## Positive-mode lipids in the cerebrum of microglia-deficient FIRE mice

FIRE mice lack the fms-intronic regulatory element, an enhancer in the Csf1r gene. Without it they fail to develop microglia, the brain's resident immune cells, while most other macrophages are kept. Cerebrum from male and female FIRE mice on a control diet was freeze-dried, powdered and analysed by direct-infusion shotgun lipidomics in positive ion mode.

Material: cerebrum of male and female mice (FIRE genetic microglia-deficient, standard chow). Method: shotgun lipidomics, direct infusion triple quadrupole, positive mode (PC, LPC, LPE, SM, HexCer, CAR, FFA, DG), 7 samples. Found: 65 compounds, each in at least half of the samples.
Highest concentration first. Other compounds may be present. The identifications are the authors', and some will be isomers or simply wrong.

1. PC 16:0_18:1
2. HexCer 18:1;O2/24:1
3. PC 18:0_18:1
4. PC 16:0_16:0
5. FA 20:4
6. FA 18:0
7. FA 18:1
8. SM 18:1;O2/18:0
9. FA 16:0
10. HexCer 18:1;O2/22:0;O
11. HexCer 18:1;O2/24:0
12. DG 38:4
13. PC 18:0_22:6
14. DG 36:1
15. DG 34:1
16. FA 22:6
17. HexCer 18:1;O2/23:0;O
18. HexCer 18:1;O2/22:0
19. PC 16:0_18:2
20. LPC 16:0
21. SM 18:1;O2/24:1
22. LPE 22:6
23. FA 18:2
24. HexCer 18:1;O2/18:0
25. HexCer 18:1;O2/20:0;O
26. DG 34:0
27. SM 18:1;O2/18:1
28. HexCer 18:1;O2/22:1
29. DG 36:2
30. HexCer 18:1;O2/24:2
31. DG 38:1
32. DG 32:0
33. DG 36:4
34. FA 22:4
35. HexCer 18:1;O2/18:0;O
36. LPC 18:1
37. LPE 18:0
38. DG 44:3
39. LPE 18:1
40. LPC 18:0
41. LPE 20:4
42. DG 40:6
43. SM 18:1;O2/22:0
44. DG 38:2
45. DG 40:7
46. DG 38:5
47. HexCer 18:1;O2/20:0
48. PC O-16:0/18:0
49. DG 40:4
50. SM 18:1;O2/16:0
51. LPE P-18:0
52. LPE P-18:1
53. LPE 16:1
54. DG 38:6
55. DG 34:2
56. LPE 16:0
57. LPE P-16:0
58. LPE 22:4
59. DG 40:8: detected in 6 of 7
60. LPC 14:1
61. LPC 22:6
62. LPC 20:4
63. LPE 20:1
64. CAR 20:4
65. CAR 16:1

Phosphatidylcholines and myelin-type hexosylceramides rank highest. Free arachidonic, stearic and oleic acids and several diacylglycerols such as DG 38:4 are also prominent. These species can rise quickly after death through lipase activity, so dissection-to-freezing time affects them.